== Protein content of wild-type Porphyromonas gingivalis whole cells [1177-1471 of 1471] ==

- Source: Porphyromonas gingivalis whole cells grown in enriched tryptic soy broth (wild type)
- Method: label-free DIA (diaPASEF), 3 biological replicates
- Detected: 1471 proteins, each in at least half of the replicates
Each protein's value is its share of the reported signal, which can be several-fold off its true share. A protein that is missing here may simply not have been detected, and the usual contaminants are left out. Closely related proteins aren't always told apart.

- Probable phosphoesterase (PGN_1099); 57 ppm
- DNA topoisomerase (PGN_0221); 57 ppm
- SbsA Ig-like domain-containing protein (PGN_2028); 57 ppm
- DUF3108 domain-containing protein (PGN_1180); 56 ppm
- Thiamine-monophosphate kinase (thiL); 56 ppm
- Putative low-specificity L-threonine aldolase (PGN_1495); 56 ppm
- Glycerate kinase (PGN_1792); 56 ppm
- Putative RNA polymerase sigma-70 factor ECF subfamily (PGN_0970); 56 ppm
- Periplasmic heavy metal sensor (PGN_1106); 56 ppm
- Probable glycosyltransferase (PGN_0225); 55 ppm
- Glycosyl transferase family 4 (wecA); 55 ppm
- Ferrous iron transport protein B (PGN_1309); 55 ppm
- Probable alkaline phosphatase (PGN_1457); 55 ppm
- DNA helicase (recQII); 55 ppm
- Hemolysin (PGN_0370); 55 ppm
- Putative iron compound ABC transporter ATP-binding protein (PGN_0708); 55 ppm
- Shikimate kinase (aroK); 55 ppm
- Putative ABC transporter ATP-binding protein (PGN_0448); 54 ppm
- Tyrosine recombinase XerC (xerC); 54 ppm
- Pyridine nucleotide-disulphide oxidoreductase (PGN_0285); 54 ppm
- DNA-binding protein (PGN_0421); 54 ppm
- Conserved transmembrane protein found in conjugate transposon TraJ (traJ); 54 ppm
- Nucleoside transporter/FeoB GTPase Gate domain-containing protein (PGN_1635); 54 ppm
- Uncharacterized protein (PGN_1899); 54 ppm
- PD-(D/E)XK nuclease-like domain-containing protein (PGN_0703); 53 ppm
- Probable acetyltransferase (PGN_1389); 53 ppm
- Cobyrinate a,c-diamide synthase (cbiA); 53 ppm
- Sodium/hydrogen antiporter (PGN_1773); 52 ppm
- Putative conserved protein found in conjugate transposon TraK (traK); 52 ppm
- Uncharacterized protein (PGN_1212); 52 ppm
- Methyltransferase domain-containing protein (PGN_1798); 52 ppm
- Teneurin-like YD-shell domain-containing protein (PGN_1818); 52 ppm
- Ribosomal RNA small subunit methyltransferase E (PGN_0201); 51 ppm
- asparagine synthase (glutamine-hydrolyzing) (PGN_1234); 51 ppm
- Glycosyltransferase (PGN_2087); 51 ppm
- Gliding motility protein (PGN_1317); 51 ppm
- Crossover junction endodeoxyribonuclease RuvC (ruvC); 50 ppm
- Endonuclease III (nth); 50 ppm
- Putative mobilization protein TraG family (PGN_0076); 50 ppm
- FHA domain-containing protein (PGN_1034); 50 ppm
- Organic solvent tolerance protein OstA (PGN_0884); 50 ppm
- DUF3316 domain-containing protein (PGN_0471); 50 ppm
- Ribonuclease Z (rnz); 49 ppm
- DUF3408 domain-containing protein (PGN_0071); 49 ppm
- DUF4295 domain-containing protein (PGN_1889); 49 ppm
- Bacterial Pleckstrin homology domain-containing protein (PGN_1087); 49 ppm
- Probable ABC transporter permease protein (PGN_1682); 49 ppm
- DNA polymerase III delta N-terminal domain-containing protein (PGN_1001); 49 ppm
- Metallo-beta-lactamase superfamily protein (PGN_0539); 49 ppm
- LTD domain-containing protein (PGN_0617); 49 ppm
- Probable conserved protein found in conjugate transposon TraA (traA); 48 ppm
- Rhodanese domain-containing protein (PGN_0404); 48 ppm
- Membrane protease subunit (PGN_1687); 48 ppm
- UvrABC system protein C (uvrC); 48 ppm
- Alpha-amylase (PGN_1044); 48 ppm
- Lipopolysaccharide kinase (PGN_0241); 48 ppm
- Putative glycosyltransferase (PGN_1807); 48 ppm
- L-lactate permease (PGN_1128); 47 ppm
- Collagen-binding protein (PGN_1520); 47 ppm
- DUF4252 domain-containing protein (PGN_0321); 47 ppm
- HU domain-containing protein (PGN_1016); 47 ppm
- Thiazole synthase (thiG); 47 ppm
- Calcineurin-like phosphoesterase domain-containing protein (PGN_0005); 47 ppm
- tRNA N6-adenosine threonylcarbamoyltransferase (tsaD); 46 ppm
- Probable branched chain amino acid ABC transporter ATP-binding protein (PGN_1330); 46 ppm
- Uncharacterized protein (PGN_1819); 46 ppm
- Probable glycosyl transferase family 1 (PGN_0227); 46 ppm
- Type I restriction enzyme R protein N-terminal domain-containing protein (PGN_1003); 46 ppm
- Rhodanese domain-containing protein (PGN_0540); 45 ppm
- Alpha-1,2-mannosidase family protein (PGN_0405); 45 ppm
- Exodeoxyribonuclease 7 large subunit (xseA); 45 ppm
- tRNA-specific adenosine deaminase (tadA); 45 ppm
- Probable transcriptional regulator Crp/Fnr family (PGN_1569); 45 ppm
- histidine kinase (fimS); 45 ppm
- Lipoprotein (PGN_1905); 44 ppm
- Bacterial surface antigen (D15) domain-containing protein (PGN_0147); 44 ppm
- Putative DNA processing Smf-like protein (PGN_1667); 44 ppm
- Adenine DNA glycosylase (PGN_0856); 44 ppm
- Probable beta-phosphoglucomutase (PGN_1612); 44 ppm
- Probable translation initation factor SUI1 (PGN_0350); 44 ppm
- Ferrochelatase (hemH); 44 ppm
- Putative deoxycytidylate deaminase (PGN_1789); 44 ppm
- Regulatory protein RecX (recX); 44 ppm
- Putative ribosomal large subunit pseudouridine synthase D (PGN_1374); 43 ppm
- CDP-Glycerol:Poly(Glycerophosphate) glycerophosphotransferase (PGN_0245); 43 ppm
- HD domain-containing protein (PGN_0690); 43 ppm
- Putative ABC transporter permease protein (PGN_1387); 43 ppm
- PrtQ, protease (prtQ); 43 ppm
- Malonyl-[acyl-carrier protein] O-methyltransferase (bioC); 43 ppm
- adenosylhomocysteine nucleosidase (PGN_1475); 43 ppm
- Nicotinate-nucleotide--dimethylbenzimidazole phosphoribosyltransferase (cobT); 43 ppm, seen in 2 of 3
- Endonuclease/exonuclease/phosphatase domain-containing protein (PGN_0881); 43 ppm
- Uncharacterized protein (PGN_1107); 42 ppm
- threonine-phosphate decarboxylase (PGN_1259); 42 ppm
- NAD-utilizing dehydrogenases (PGN_0823); 42 ppm
- Probable transcriptional regulator (PGN_0015); 42 ppm
- Putative rod shape-determining protein RodA (PGN_0870); 42 ppm
- GSCFA domain-containing protein (PGN_1193); 42 ppm
- Alkyl hydroperoxide reductase subunit C/ Thiol specific antioxidant domain-containing protein (PGN_1707); 41 ppm
- Probable transcriptional regulator (PGN_0945); 41 ppm
- Putative iron-sulfur cluster binding protein (PGN_1497); 41 ppm
- Putative ATP-binding protein (PGN_1213); 41 ppm
- Undecaprenyl-diphosphatase (uppP); 41 ppm
- Uncharacterized protein (PGN_1526); 41 ppm
- Hydrolase TatD (PGN_0307); 40 ppm
- HU domain-containing protein (PGN_1893); 40 ppm
- Recombination protein RecR (recR); 40 ppm
- tRNA-specific 2-thiouridylase MnmA (mnmA); 40 ppm
- Dihydrofolate reductase (PGN_2061); 39 ppm
- Penicillin-binding protein 2 (PGN_0869); 39 ppm
- Probable acetyltransferase (PGN_2086); 39 ppm
- tRNA (guanine-N(1)-)-methyltransferase (trmD); 39 ppm
- Probable haloacid dehalogenase-like hydrolase (PGN_0344); 39 ppm
- tRNA-dihydrouridine synthase (PGN_0016); 39 ppm
- Putative sulfatase (PGN_0545); 39 ppm
- Bacterial surface antigen (D15) domain-containing protein (PGN_0973); 39 ppm
- DUF4209 domain-containing protein (PGN_0583); 39 ppm
- O-antigen ligase waaL (waaL); 39 ppm
- TPR domain protein (PGN_1227); 38 ppm
- 5-formyltetrahydrofolate cyclo-ligase (PGN_1787); 38 ppm
- TPR domain protein (PGN_0995); 38 ppm
- DUF4296 domain-containing protein (PGN_0514); 38 ppm
- Probable exonuclease (PGN_0283); 38 ppm
- DUF4827 domain-containing protein (PGN_1188); 38 ppm
- Putative heptosyltransferase (rfa); 38 ppm
- Collagen-binding protein (PGN_2090); 37 ppm
- 4-diphosphocytidyl-2-C-methyl-D-erythritol kinase (ispE); 37 ppm
- Putative peptidase (PGN_2035); 37 ppm
- Conjugal transfer protein (PGN_0068); 37 ppm
- SIR2-like domain-containing protein (PGN_1340); 36 ppm
- Putative O-methyltransferase (PGN_0387); 36 ppm
- DUF3822 domain-containing protein (PGN_1090); 36 ppm
- RloB-like protein (PGN_2025); 36 ppm
- Outer membrane protein beta-barrel domain-containing protein (PGN_0236); 36 ppm
- Small ribosomal subunit biogenesis GTPase RsgA (rsgA); 36 ppm
- Putative DNA-binding protein histone-like family (PGN_0783); 36 ppm
- Phosphomethylpyrimidine synthase (thiC); 36 ppm
- Putative ion transporter (PGN_1983); 35 ppm
- Probable 2-phosphosulfolactate phosphatase (PGN_0011); 35 ppm
- Lipoprotein signal peptidase (lspA); 35 ppm
- Thymidine kinase (tdk); 35 ppm
- Glycosaminoglycan attachment site (PGN_0591); 35 ppm
- Putative multi antimicrobial extrusion protein MatE (PGN_0677); 35 ppm
- Ribonuclease H (PGN_0911); 35 ppm
- tRNA pseudouridine synthase A (truA); 35 ppm
- Lipid A 1-phosphatase (lpxE); 35 ppm
- Anti sigma-E protein RseA N-terminal domain-containing protein (PGN_0320); 34 ppm
- Probable phosphotyrosine protein phosphatase (PGN_0491); 34 ppm
- Probable HAD-superfamily subfamily IB hydrolase (PGN_1464); 34 ppm
- phosphoserine phosphatase (PGN_1267); 34 ppm
- ABC transporter domain-containing protein (PGN_1329); 34 ppm
- Impact N-terminal domain-containing protein (PGN_0237); 34 ppm
- tRNA1(Val) (adenine(37)-N6)-methyltransferase (PGN_1201); 34 ppm
- Putative ABC transporter ATP-binding protein (PGN_0446); 33 ppm
- Uncharacterized protein (PGN_0969); 33 ppm
- tRNA dimethylallyltransferase 2 (miaA2); 33 ppm
- Phosphoribosylglycinamide formyltransferase (purN); 33 ppm
- Putative ABC transport membrane protein (PGN_1540); 33 ppm
- THUMP-like domain-containing protein (PGN_1195); 33 ppm
- Uracil permease (PGN_1223); 33 ppm
- Adenine-specific methyltransferase (PGN_1426); 33 ppm
- Putative DNAse related protein (PGN_0807); 33 ppm
- Putative sulfatase (PGN_1967); 32 ppm
- Signal peptidase I (PGN_1945); 32 ppm
- Tetratricopeptide repeat protein (PGN_0259); 32 ppm
- Putative alpha-1,2-mannosidase family protein (PGN_0980); 32 ppm
- Dolichol-P-glucose synthetase (PGN_0249); 31 ppm
- MobA protein (PGN_0074); 31 ppm
- Putative heat shock protein 15 (hslR); 31 ppm
- TPR domain protein (PGN_1661); 31 ppm
- YjgP/YjgQ family permease (PGN_0642); 31 ppm
- ATP-dependent DNA helicase RecG (recG); 31 ppm
- A nuclease family of the HNH/ENDO VII superfamily with conserved AHH (PGN_1214); 31 ppm
- DUF721 domain-containing protein (PGN_1568); 31 ppm
- DUF3276 family protein (PGN_0689); 31 ppm
- DUF3989 domain-containing protein (PGN_0061); 31 ppm
- Uncharacterized protein (PGN_1554); 30 ppm
- DUF4294 domain-containing protein (PGN_1977); 30 ppm
- Chromosomal replication initiator protein DnaA (dnaA); 30 ppm
- Ion-translocating oxidoreductase complex subunit D (rnfD); 30 ppm, seen in 2 of 3
- Helix-turn-helix domain-containing protein (PGN_0092); 30 ppm
- Probable UbiA prenyltransferase (PGN_1463); 30 ppm
- Putative DNA methylase (PGN_0086); 29 ppm
- Cobalt-precorrin-5B C(1)-methyltransferase (cbiD); 29 ppm
- GLPGLI family protein (PGN_1837); 29 ppm
- histidine kinase (PGN_0013); 29 ppm
- Putative sodium/hydrogen antiporter (PGN_1584); 28 ppm
- histidine kinase (PGN_0774); 28 ppm
- Putative exported fucosidase (PGN_1690); 28 ppm
- Lipoprotein (PGN_0784); 28 ppm
- Uncharacterized protein (PGN_1067); 28 ppm
- Putative capsule biosynthesis protein CapA (PGN_1100); 27 ppm
- Putative esterase (PGN_1542); 27 ppm
- Probable transcriptional regulator AraC family (PGN_0174); 27 ppm
- Uncharacterized protein (PGN_0939); 27 ppm
- Lipoprotein (PGN_0014); 27 ppm
- DNA repair protein RecO (recO); 27 ppm
- Uncharacterized protein (PGN_1993); 26 ppm
- Putative ABC transporter permease protein (PGN_0447); 26 ppm
- Probable primosomal protein N' (priA); 26 ppm
- N-acetyltransferase domain-containing protein (PGN_1185); 26 ppm
- Lipase (PGN_0941); 26 ppm
- Putative DNA repair protein (PGN_1046); 26 ppm
- Ribonuclease P protein component (rnpA); 25 ppm
- Putative RNA polymerase sigma-70 factor ECF subfamily (PGN_0274); 25 ppm
- DUF2851 domain-containing protein (PGN_2078); 25 ppm
- Winged helix DNA-binding domain-containing protein (PGN_2089); 25 ppm
- Putative ABC transporter permease protein (PGN_0720); 25 ppm
- Putative partial DNA-binding protein histone-like family (PGN_1422); 25 ppm
- Cobalt-precorrin-2 C(20)-methyltransferase (PGN_1490); 25 ppm
- N-acetyltransferase domain-containing protein (PGN_1701); 25 ppm
- Uncharacterized protein (PGN_1264); 24 ppm
- Glycosyltransferase 2-like domain-containing protein (PGN_1668); 24 ppm
- Probable biotin--acetyl-CoA-carboxylase ligase (PGN_0512); 24 ppm
- Putative cell division protein FtsQ (PGN_0629); 24 ppm
- UPF0246 protein PGN_0565 (PGN_0565); 24 ppm
- Probable para-aminobenzoate synthase component I (PGN_1333); 24 ppm
- Dephospho-CoA kinase (coaE); 24 ppm
- Uncharacterized protein (PGN_0409); 24 ppm
- Heme chaperone HemW (PGN_1494); 23 ppm
- 4'-phosphopantetheinyl transferase domain-containing protein (PGN_0371); 23 ppm
- Polysaccharide biosynthesis protein C-terminal domain-containing protein (PGN_0246); 23 ppm
- Putative ABC transporter permease protein (PGN_0718); 22 ppm
- Putative sodium-solute transporter (PGN_1198); 22 ppm
- Probable conserved transmembrane protein found in conjugate transposon TraE (traF); 22 ppm
- Immunoreactive 23 kDa antigen (PGN_0336); 21 ppm
- Probable GCN5-related N-acetyltransferase (PGN_0932); 21 ppm
- Glycogen synthase (PGN_1310); 21 ppm
- ABC3 transporter permease protein domain-containing protein (PGN_1025); 21 ppm
- FAD:protein FMN transferase (PGN_1653); 20 ppm
- DUF695 domain-containing protein (PGN_0384); 20 ppm
- exo-alpha-sialidase (PGN_1608); 20 ppm
- Hydroxylamine reductase (hcp); 20 ppm
- Putative ABC transporter ATP-binding protein (PGN_1681); 20 ppm
- Putative alpha-1,2-mannosidase (PGN_1039); 20 ppm
- Partial ROK family transcriptional repressor with glucose kinase domain (PGN_0380); 20 ppm
- Putative G/U mismatch-specific DNA glycosylase (PGN_1036); 19 ppm
- Probable transcriptional regulator (PGN_1300); 19 ppm
- Uncharacterized protein (PGN_1222); 19 ppm
- Helix-turn-helix domain-containing protein (PGN_0090); 19 ppm
- Probable ABC transporter membrane protein (PGN_1324); 18 ppm
- Alpha-galactosidase (PGN_2032); 18 ppm
- Putative DNA-damage-inducible protein F (PGN_0490); 18 ppm
- 3-dehydroquinate synthase (PGN_1382); 18 ppm
- ABC transporter permease (PGN_0716); 18 ppm
- Uncharacterized protein (PGN_0882); 18 ppm
- NlpC/P60 domain-containing protein (PGN_0771); 17 ppm
- Probable ABC transporter permease protein (PGN_0719); 17 ppm
- Cobalamin biosynthesis protein CobD (cobD); 17 ppm
- DNA-binding protein (PGN_1907); 17 ppm
- Putative RNA polymerase sigma-70 factor ECF subfamily (PGN_0450); 17 ppm, seen in 2 of 3
- DNA-binding protein histone-like family (PGN_0326); 17 ppm
- Secretion system C-terminal sorting domain-containing protein (PGN_1817); 16 ppm
- Membrane protein PorS (porS); 16 ppm
- Arginine repressor (argR); 16 ppm
- Serine/threonine transporter (PGN_1640); 16 ppm
- Probable anti-restriction protein (PGN_0049); 16 ppm
- Glycosyltransferase 2-like domain-containing protein (PGN_1072); 16 ppm, seen in 2 of 3
- SGNH hydrolase-type esterase domain-containing protein (PGN_0942); 15 ppm
- Putative helicase (PGN_1992); 15 ppm
- CRISPR-associated exonuclease Cas4 (PGN_1961); 14 ppm
- DUF4876 domain-containing protein (PGN_1336); 14 ppm
- Na(+)-translocating NADH-quinone reductase subunit E (nqrE); 13 ppm
- UPF0102 protein PGN_1801 (PGN_1801); 13 ppm
- Putative thiamine biosynthesis protein ThiH (PGN_0157); 13 ppm
- thiamine diphosphokinase (PGN_1828); 13 ppm
- YjgP/YjgQ family permease (PGN_1471); 13 ppm
- Outer membrane lipoprotein-sorting protein (PGN_0947); 13 ppm
- HTH araC/xylS-type domain-containing protein (PGN_0205); 13 ppm
- Alginate O-acetyltransferase (PGN_0943); 12 ppm, seen in 2 of 3
- Peptidase M48 domain-containing protein (PGN_0798); 12 ppm
- Probable acetyltransferase (PGN_1729); 12 ppm
- DNA-binding protein histone-like family (PGN_0614); 12 ppm, seen in 2 of 3
- UPF0056 inner membrane protein (PGN_0328); 12 ppm, seen in 2 of 3
- Uncharacterized protein (PGN_0878); 11 ppm, seen in 2 of 3
- Lipoprotein (PGN_1632); 11 ppm, seen in 2 of 3
- Probable transcriptional regulator (PGN_0284); 11 ppm, seen in 2 of 3
- Outer membrane protein beta-barrel domain-containing protein (PGN_1491); 10 ppm, seen in 2 of 3
- Ribonuclease HII (rnhB); 10 ppm
- Putative polysaccharide biosynthesis protein (PGN_1481); 9.9 ppm, seen in 2 of 3
- DUF2029 domain-containing protein (PGN_1723); 9.5 ppm
- Thiamine-phosphate synthase (thiE); 9.4 ppm
- Probable polysaccharide deacetylase (PGN_1725); 8.9 ppm, seen in 2 of 3
- MnmC-like methyltransferase domain-containing protein (PGN_0194); 8.5 ppm
- Glycosyltransferase RgtA/B/C/D-like domain-containing protein (PGN_0871); 8.4 ppm
- Uncharacterized protein (PGN_1754); 8.3 ppm, seen in 2 of 3
- Putative polysaccharide deacetylase (PGN_0193); 8.1 ppm, seen in 2 of 3
- Probable methyltransferase (PGN_1089); 7.9 ppm, seen in 2 of 3
- LPS export ABC transporter periplasmic protein LptC (PGN_1512); 7.5 ppm, seen in 2 of 3
- EpsG family protein (PGN_0226); 6.6 ppm, seen in 2 of 3
- P-type Ca(2+) transporter (PGN_1009); 6.4 ppm
- 2-amino-4-hydroxy-6-hydroxymethyldihydropteridine pyrophosphokinase (folK); 6.4 ppm, seen in 2 of 3
- Outer membrane protein beta-barrel domain-containing protein (PGN_0162); 6.3 ppm, seen in 2 of 3
- With phospholipase A2 (PGN_1875); 5.8 ppm, seen in 2 of 3
- Putative ABC transporter membrane protein (PGN_1876); 3.2 ppm, seen in 2 of 3